# Plasma metabolites in 1-year-old rats transgenic for human amylin (HIP) versus wild-type rats

HIP rats express human amylin in pancreatic beta cells. Unlike rodent amylin, the human hormone misfolds into toxic oligomers, and these rats lose beta cells and develop diabetes. Plasma from one-year-old HIP and wild-type rats was profiled by non-targeted gas chromatography–mass spectrometry after chemical derivatization.

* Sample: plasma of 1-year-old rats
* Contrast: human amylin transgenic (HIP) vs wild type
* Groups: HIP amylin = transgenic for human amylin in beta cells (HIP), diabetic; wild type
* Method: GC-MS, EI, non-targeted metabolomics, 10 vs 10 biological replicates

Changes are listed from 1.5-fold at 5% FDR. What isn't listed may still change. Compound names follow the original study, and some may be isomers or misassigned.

Of 112 compounds tested, 4 were higher and 4 lower in “HIP amylin” than in “wild type”.

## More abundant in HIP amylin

| Metabolite | Fold change | q |
| --- | --- | --- |
| 2,7-Anhydrosedoheptulose | 2.9-fold | 0.01 |
| 3-Hydroxybutyric acid | 2.8-fold | 0.03 |
| 1,5-Anhydroglucitol | 2.2-fold | 0.05 |
| Ketohexose | 2.2-fold | 0.02 |

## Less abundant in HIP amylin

| Metabolite | Fold change | q |
| --- | --- | --- |
| Myristic acid or Pentadecanol | 6.1-fold | 4e-05 |
| Tryptamine or Norepinephrine | 2.6-fold | 0.03 |
| Lysine | 1.8-fold | 0.003 |
| Ethanolamine | 1.6-fold | 0.03 |

The ketone body 3-hydroxybutyric acid rises, in keeping with the shift toward fat oxidation seen when insulin is lacking. 1,5-Anhydroglucitol also rises, although in human diabetes this marker usually falls as glucose in the urine blocks its reabsorption in the kidney. Lysine is among the few metabolites that decrease.